ABC transporter I family member 21 (ABCI21) in Arabidopsis thaliana

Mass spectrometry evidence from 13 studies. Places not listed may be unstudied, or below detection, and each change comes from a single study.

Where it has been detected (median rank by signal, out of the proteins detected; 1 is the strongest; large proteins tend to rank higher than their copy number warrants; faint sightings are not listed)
- root; #1200 of 6600 (5 studies, 230 to 2700)
- seedling; #3000 of 5200 (8 studies, middle half 2500 to 3300)
- shoot; #3000 of 5200 (4 studies, 500 to 4000)

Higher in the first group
- 10 mM KNO3 vs 1 mM KNO3, in nlp7 mutant — roots of 11-day-old Arabidopsis thaliana seedlings — 1.8× (n=4)
- proUBQ10::sfGFP-MfnG (OMY-producing) vs wild type — roots of 14-day-old Arabidopsis thaliana seedlings grown on MS Gelzan plates — 1.7× (n=3)
- 8 h white light vs 0 h (etiolated) — whole seedlings of Arabidopsis thaliana Col-0 grown 3 days in the dark — 2.7× (n=3)
- 12 h white light vs 0 h (etiolated) — whole seedlings of Arabidopsis thaliana Col-0 grown 3 days in the dark — 2.4× (n=3)
- 24 h white light vs 0 h (etiolated) — whole seedlings of Arabidopsis thaliana Col-0 grown 3 days in the dark — 2× (n=3)
- carbon starvation vs control with carbon — Arabidopsis thaliana Col-0 plants — 1.5× (n=4)
- carbon starvation vs control with carbon, in atg7 knockout — Arabidopsis thaliana plants — 1.8× (n=4)